# Caenorhabditis elegans abcf-1 (ABC transporter, class F)

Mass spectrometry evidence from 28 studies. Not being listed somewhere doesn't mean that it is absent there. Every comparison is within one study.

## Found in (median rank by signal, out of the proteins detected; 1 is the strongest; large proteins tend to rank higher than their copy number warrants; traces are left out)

whole animal  rank 390 of 4300 (5 studies, 270 to 480)
whole body  rank 620 of 5100 (5 studies, 180 to 750)
gonad  rank 440 of 2500 (1 study)
whole organism  rank 720 of 4100 (6 studies, 490 to 880)
larva  rank 660 of 3300 (1 study)
young adult  rank 640 of 3000 (4 studies, 250 to 740)
embryo  rank 540 of 1900 (1 study)
dauer larva  rank 950 of 3100 (1 study)
intestine  rank 800 of 2100 (1 study)
L4 larva  rank 750 of 1700 (1 study)
adult worm  rank 910 of 2100 (1 study)
whole worm  rank 890 of 1400 (1 study)

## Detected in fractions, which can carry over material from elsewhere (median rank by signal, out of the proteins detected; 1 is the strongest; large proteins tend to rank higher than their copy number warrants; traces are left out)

whole animal, insoluble fraction  rank 530 of 3900 (1 study)
whole-animal lysate, insoluble fraction  rank 580 of 2700 (1 study)
whole animal, polysomes  rank 730 of 2900 (1 study)
whole-animal lysate, soluble fraction  rank 930 of 4000 (1 study)

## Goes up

added Hsp16.2 vs no added chaperone [insoluble fraction of lysate from non-synchronized hsp-17 deletion Caenorhabditis elegans heated at 37 °C]: 1.7x (n=4)
daf-2(e1370) vs wild type, both at day 15 of adulthood [whole adult C. elegans worms]: 5.3x (n=4)

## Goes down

day 15 vs day 1 of adulthood, wild type [whole adult C. elegans worms]: 3.1x (n=4)
adult day 12 vs adult day 2, both control RNAi [whole adult Caenorhabditis elegans worms fed E. coli HT115]: 1.5x (n=5)

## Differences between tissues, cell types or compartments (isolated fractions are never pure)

gonad vs intestine, single-worm tissue [Caenorhabditis elegans]: 2.3x higher (n=6)
gonad vs intestine [Caenorhabditis elegans]: 11x higher (n=3)